Title: Methylthioalkylmalate synthase 1, chloroplastic (MAM1) in Arabidopsis thaliana [Q9FG67]

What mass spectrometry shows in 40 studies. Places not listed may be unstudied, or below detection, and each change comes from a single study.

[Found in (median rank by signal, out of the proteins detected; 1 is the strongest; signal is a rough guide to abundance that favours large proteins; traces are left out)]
  leaf; rank 830 of 2800 (9 studies, middle half 730 to 1000)
  rosette; rank 940 of 3100 (4 studies, 690 to 1200)
  seedling; rank 1200 of 4300 (13 studies, middle half 960 to 1500)
  shoot; rank 1400 of 4400 (5 studies, 790 to 3300)
  whole plant; rank 1500 of 4600 (5 studies, 350 to 2600)
  root; rank 2100 of 5700 (4 studies, 1700 to 2800)
  leaf epidermis; rank 2500 of 3700 (1 study)

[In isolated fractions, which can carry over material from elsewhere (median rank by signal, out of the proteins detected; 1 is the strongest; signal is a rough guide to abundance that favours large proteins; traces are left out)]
  leaf, ammonium sulfate fraction; rank 380 of 1300 (1 study)

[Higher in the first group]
  combined high light and chilling stress (72 h) vs control conditions, in spsa1 mutant — rosette leaves of Arabidopsis thaliana spsa1 mutant plants — 3.6x (n=3)
  proUBQ10::sfGFP-MfnG (OMY-producing) vs wild type — roots of 14-day-old Arabidopsis thaliana seedlings grown on MS Gelzan plates — 1.9x (n=3)
  gun1-101 clpc1 double mutant (20 days) vs wild type (11 days) — seedlings of Arabidopsis thaliana Col-0 — 1.9x (n=3)
  proUBQ10::sfGFP-MfnG (OMY-producing) vs wild type — shoots of 14-day-old Arabidopsis thaliana seedlings grown on MS Gelzan plates — 1.8x (n=3)

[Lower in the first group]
  pNHP1 line vs wild type — leaves of 28-day-old Arabidopsis thaliana plants — 1.5x (n=3)
  pNHP2 line vs wild type — leaves of 28-day-old Arabidopsis thaliana plants — 2.1x (n=3)
  ctu2 mutant vs wild type — roots of 15-day-old Arabidopsis thaliana seedlings — 1.8x (n=6)
  var1-1 mutant vs wild type, under cold stress at 12 °C — whole Arabidopsis thaliana plants — 7.1x (n=3)
  carbon starvation vs control with carbon — Arabidopsis thaliana Col-0 plants — 5.2x (n=4)
  carbon starvation vs control with carbon, in atg5 knockout — Arabidopsis thaliana plants — 10x (n=4)
  nitrogen starvation vs control with nitrogen, in atg5 knockout — Arabidopsis thaliana plants — 2x (n=4)
  carbon starvation vs control with carbon, in atg7 knockout — Arabidopsis thaliana plants — 16x (n=4); this study has 2 more such comparisons

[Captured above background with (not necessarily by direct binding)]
  GAPCP1-GFP pull-down vs GFP alone — anti-GFP pull-downs of granule-enriched lysate from Arabidopsis thaliana seedlings grown in liquid culture at room temperature — quantified only in GAPCP1-GFP (n=4)
  Turbo-FMT pull-down vs Turbo-YFP pull-down — streptavidin pull-downs of biotinylated proteins from Arabidopsis thaliana seedlings — 3.8x (n=3)
  ACINUS ΔRSB-TurboID pull-down vs YFP-TurboID control — streptavidin pull-downs from biotin-treated Arabidopsis thaliana seedlings expressing TurboID fusions — 2.2x (n=3)